Protein changes 16 hours after dexamethasone induction of Multicilin in Xenopus laevis A6-MCI kidney cells

A6-MCI frog kidney epithelial cells carry a dexamethasone-inducible Multicilin, the master regulator that launches centriole amplification and motile ciliogenesis. Cells treated with 100 nM dexamethasone for 16 hours are compared with uninduced cells cultured the same way. Dexamethasone also acts as a glucocorticoid on these cells.

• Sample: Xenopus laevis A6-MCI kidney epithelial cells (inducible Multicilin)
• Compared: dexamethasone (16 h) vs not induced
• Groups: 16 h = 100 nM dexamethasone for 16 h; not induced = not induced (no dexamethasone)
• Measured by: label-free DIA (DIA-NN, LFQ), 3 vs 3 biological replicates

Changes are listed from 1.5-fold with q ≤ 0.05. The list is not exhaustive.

Of 5734 proteins compared, 118 were higher and 44 lower in “16 h” than in “not induced”.

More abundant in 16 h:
gene	protein	fold_change	consistent_replicates
odad4	Outer dynein arm-docking complex subunit 4	8.9×	3/3
olfm4.L	Olfactomedin 4 L homeolog precursor	7.2×	3/3
rarres1.L	Retinoic acid receptor responder (Tazarotene induced) 1 L homeolog isoform X1	7×	3/3
glul-like.1.S	Glutamine synthetase	5.1×	3/3
igfbp1.S	Insulin-like growth factor-binding protein 1	3.6×	3/3
tcp11l2.L	T-complex protein 11-like protein 2 isoform X1	3.5×	3/3
slc5a6.L	Sodium-dependent multivitamin transporter isoform X1	3.4×	3/3
gjc1.L	Gap junction protein	3.3×	3/3
LOC108717227	Cytochrome P450 2K4	3.3×	3/3
LOC108701278	alpha-1,6-mannosyl-glycoprotein 6-beta-N-acetylglucosaminyltransferase	3.2×	3/3
rhpn2-b	Rhophilin-2-B	3.1×	3/3
egfr.L	Receptor protein-tyrosine kinase	3×	3/3
hapln3.S	Hyaluronan and proteoglycan link protein 3	2.7×	3/3
junb.S	Jun B proto-oncogene S homeolog	2.7×	3/3
hvcn1	Voltage-gated hydrogen channel 1	2.6×	3/3
slc1a5.S	Amino acid transporter	2.5×	3/3
slc7a3.L	Solute carrier family 7 member 3 L homeolog isoform X1	2.5×	3/3
tbx2-a	T-box transcription factor TBX2-A	2.5×	3/3
fth1-b	Ferritin heavy chain B	2.5×	3/3
ttc26.L	Intraflagellar transport protein 56	2.4×	3/3
tfcp2l1.L	Lbp-9-prov protein	2.4×	3/3
kpna2.L	Importin subunit alpha	2.3×	3/3
LOC108702042	Tyrosine-protein kinase	2.2×	3/3
mthfd2.L	methenyltetrahydrofolate cyclohydrolase	2.2×	3/3
bcl2l10.L	Anti-apoptotic protein NR13	2.2×	3/3
cdk1-a	Cyclin-dependent kinase 1-A	2.2×	3/3
itgb4.L	Integrin beta	2.2×	3/3
plin2.L	Perilipin	2.2×	3/3
cdk7	Cyclin-dependent kinase 7	2.1×	3/3
slc29a2.L	Solute carrier family 29 (Equilibrative nucleoside transporter), member 2 L homeolog isoform X1	2.1×	3/3
LOC108702973	Cordon-bleu protein-like 1 isoform X1	2.1×	3/3
XB5815362.S	Provisional ortholog of cytochrome P450, family 2, subfamily j, polypeptide 6 S homeolog isoform X1	2.1×	3/3
b4galnt1.L	Beta-1,4 N-acetylgalactosaminyltransferase	2.1×	3/3
unc119b-b	Protein unc-119 homolog B-B	2.1×	3/3
LOC108697068	Phospholipase A2 inhibitor subunit gamma B	2×	3/3
slc1a5.L	Amino acid transporter	2×	3/3
ccdc61.L	Centrosomal protein CCDC61	2×	3/3
junb.L	Jun B proto-oncogene L homeolog	2×	3/3
itgb4.S	Integrin beta	2×	3/3
slc3a2.L	MGC53951 protein	1.9×	3/3
anxa13.L	Annexin	1.9×	3/3
ddx21-a	Nucleolar RNA helicase 2-A	1.8×	3/3
ulk4.L	Serine/threonine-protein kinase ULK4 isoform X1	1.8×	3/3
rpl21.L	60S ribosomal protein L21	1.8×	3/3
nt5dc3.L	5'-nucleotidase domain-containing protein 3-like isoform X1	1.8×	3/3
pinx1.L	PIN2 (TERF1) interacting telomerase inhibitor 1 L homeolog	1.8×	3/3
LOC108703381	Mitochondrial import inner membrane translocase subunit TIM23	1.7×	3/3
slc7a8.S	MGC53111 protein	1.6×	3/3
dnajc9.L	DnaJ heat shock protein family (Hsp40) member C9 L homeolog	1.6×	3/3
cnp.S	2',3'-cyclic-nucleotide 3'-phosphodiesterase	1.6×	3/3
prodh.L	Proline dehydrogenase	1.6×	3/3
epha2.L	receptor protein-tyrosine kinase	1.6×	3/3
rfk.S	riboflavin kinase	1.6×	3/3
ift74.S	Intraflagellar transport protein 74 homolog	1.6×	3/3
dnaaf5	Dynein axonemal assembly factor 5	1.6×	3/3
atp1b1.S	Sodium/potassium-transporting ATPase subunit beta	1.6×	3/3
slc25a18.S	Mitochondrial glutamate carrier 1	1.6×	3/3
fam162a.L	LOC100158316 protein	1.6×	3/3
LOC108698203	Disabled homolog 2-interacting protein isoform X1	1.6×	3/3
LOC108695783	Microsomal triglyceride transfer protein isoform X1	1.6×	3/3
ift88.S	Intraflagellar transport protein 88 homolog	1.6×	3/3
arl6ip5.S	PRA1 family protein	1.6×	3/3
ift27.L	Intraflagellar transport 27 L homeolog isoform X1	1.6×	3/3
mesd.S	LRP chaperone MESD	1.5×	3/3
LOC108718411	NAD kinase 2, mitochondrial	1.5×	3/3
muc1.S	Mucin-1	1.5×	3/3
cfap20	Cilia- and flagella-associated protein 20	1.5×	3/3
selenbp1-b	Methanethiol oxidase	1.5×	3/3
atp1a1.S	Sodium/potassium-transporting ATPase subunit alpha	1.5×	3/3
ipmk.L	Kinase	1.5×	3/3
akap1.S	A-kinase anchor protein 1, mitochondrial	1.5×	3/3

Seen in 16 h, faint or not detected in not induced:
gene	name	replicates_detected
LOC100036845	LOC100036845 protein	3/3
LOC108719568	Thiosulfate sulfurtransferase	3/3
rsph6a.L	Radial spoke head protein 6 homolog A	3/3
noct.S	MGC85016 protein	3/3
cfap210.L	Coiled-coil domain-containing protein 173	3/3
mdm1.L	Nuclear protein MDM1	3/3
cep76	Centrosomal protein of 76 kDa	3/3
LOC121393044	Heat shock 70 kDa protein-like	3/3
cyp2j2.L	Cytochrome P450 family 2 subfamily J member 2 L homeolog	3/3
cetn4.L	Centrin 4 L homeolog	3/3
cep95.L	Centrosomal protein 95kDa L homeolog	3/3
casz1.S	Zinc finger protein castor homolog 1 isoform X1	3/3
tekt4	Tektin-4	3/3
cep70.L	Centrosomal protein of 70 kDa	3/3
wdr76	WD repeat-containing protein 76	3/3
dnaaf6.L	Dynein assembly factor 6, axonemal	3/3
wrap73.L	MGC85022 protein	3/3
ptgs2.S	Prostaglandin G/H synthase 2 precursor	3/3
dnali1	Axonemal dynein light intermediate polypeptide 1	3/3
enkd1.L	Enkurin domain-containing protein 1 isoform X1	3/3
dnajb13.S	DnaJ heat shock protein family (Hsp40) member B13 S homeolog	3/3
LOC108717099	Rootletin	3/3
slc5a3.L	Sodium/myo-inositol cotransporter	3/3
tctn1.L	Tectonic-1	3/3
LOC108715377	Dynein axonemal assembly factor 1	3/3
spata18a.L	Mitochondria-eating protein	3/3
cep78.L	Centrosomal protein of 78 kDa	3/3
LOC108701257	Coiled-coil domain-containing protein 14 isoform X1	3/3
tcp11l2.S	T-complex protein 11-like protein 2 isoform X1	3/3
LOC108718789	Kinesin-like protein KIF27	3/3
ak7.S	Adenylate kinase 7 S homeolog isoform X1	3/3
plk4.S	Serine/threonine-protein kinase PLK	3/3
efhc2.L	EF-hand domain-containing family member C2 isoform X1	3/3
LOC108707797	Cilia- and flagella-associated protein 91	3/3
pmfbp1.L	Polyamine-modulated factor 1-binding protein 1 isoform X1	3/3
LOC121395681	IgGFc-binding protein-like isoform X1	3/3
tsga10.L	Testis-specific gene 10 protein isoform X1	3/3
c2cd3.S	C2 domain-containing protein 3	3/3
LOC108714094	Meckelin	3/3
cep350.L	Centrosome-associated protein 350 isoform X1	3/3
pmp2.L	MGC68491 protein	3/3
cby1.S	chibby homolog 1 S homeolog isoform X1	3/3
traf3ip1.L	TRAF3-interacting protein 1	3/3
alms1.L	Alstrom syndrome protein 1 isoform X1	3/3
LOC398339	Oocyte Zinc finger protein XlCOF29 isoform X1	3/3
nme9	Thioredoxin domain-containing protein 6	3/3
rpgrip1l.L	protein fantom	3/3

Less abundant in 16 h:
symbol	protein_name	fold_change	consistent_replicates
LOC108705812	Serine protease	3.8×	3/3
acsbg2	Long-chain-fatty-acid--CoA ligase ACSBG2	3.2×	3/3
fgfbp1.L	Fibroblast growth factor-binding protein 1	2.9×	3/3
scd.L	Acyl-CoA desaturase	2.8×	3/3
sqstm1.L	MGC64432 protein	2.8×	3/3
scd.S	MGC86272 protein	2.6×	3/3
prss23.S	Serine protease 23	2.5×	3/3
pdcd4.L	Programmed cell death protein 4	2.4×	3/3
cttnbp2.L	Cortactin-binding protein 2	2.3×	3/3
cxadr.L	Coxsackievirus and adenovirus receptor homolog isoform X1	2.3×	3/3
tgfbi.L	LOC495971 protein	2.2×	3/3
MGC52622	MGC52622 protein	2.2×	3/3
LOC121402185	Interleukin-17 receptor E-like	2.2×	3/3
LOC414539	Kunitz-type serine protease inhibitor	2.1×	3/3
f3.S	Tissue factor	2.1×	3/3
thbs1.L	MGC64438 protein	2×	3/3
scube1.S	Signal peptide, CUB and EGF-like domain-containing protein 1 isoform X1	2×	3/3
LOC108696922	Serine protease inhibitor swm-1	1.9×	3/3
n4bp3-a	NEDD4-binding protein 3-A	1.9×	3/3
epcam.S	Epithelial cell adhesion molecule S homeolog	1.8×	3/3
parp14	Protein mono-ADP-ribosyltransferase PARP14	1.8×	3/3
flcn.S	Folliculin	1.8×	2/2
ar.L	Androgen receptor	1.8×	3/3
tfe3.S	LOC495043 protein	1.8×	3/3
tspan36.S	Tetraspanin	1.7×	3/3
cyp51a1.S	Cytochrome P450 family 51 subfamily A member 1 S homeolog	1.7×	3/3
pola2.L	DNA polymerase alpha subunit B	1.7×	3/3
adam9.L	ADAM metallopeptidase domain 9 L homeolog	1.6×	3/3
irf9.S	Interferon regulatory factor 4 isoform X1	1.6×	3/3
pi4ka.S	1-phosphatidylinositol 4-kinase	1.6×	3/3
ahr.L	Aryl hydrocarbon receptor	1.6×	3/3
pdcd4.S	Programmed cell death protein 4	1.6×	3/3
ywhaz	14-3-3 protein zeta	1.6×	3/3
nes.S	Tanabin isoform X1	1.5×	3/3
nes.L	Tanabin-like	1.5×	3/3
LOC108716941	TRAF-type zinc finger domain-containing protein 1	1.5×	3/3
cd63.L	Tetraspanin	1.5×	3/3
ggt1.L	Glutathione hydrolase	1.5×	3/3
gyg1.L	Glycogenin 1	1.5×	3/3
gsn	Gelsolin	1.5×	3/3
LOC108706811	Signal-transducing adaptor protein 2	1.5×	3/3
LOC108718208	Alpha-1,4-N-acetylglucosaminyltransferase	1.5×	3/3
proser2.S	Proline and serine-rich protein 2	1.5×	3/3
LOC431899	Girdin isoform X1	1.5×	3/3

The first centriole and cilium proteins appear at this point, including CEP76, centrin 4, tektin-4, the radial spoke protein RSPH6A and the axonemal docking subunit ODAD4. Cyclin-dependent kinases CDK1 and CDK7 also rise; CDK7 is a regulator the study singles out for multiciliated cell differentiation. Hormone-responsive proteins such as glutamine synthetase remain raised, and stearoyl-CoA desaturase is among the proteins that fall.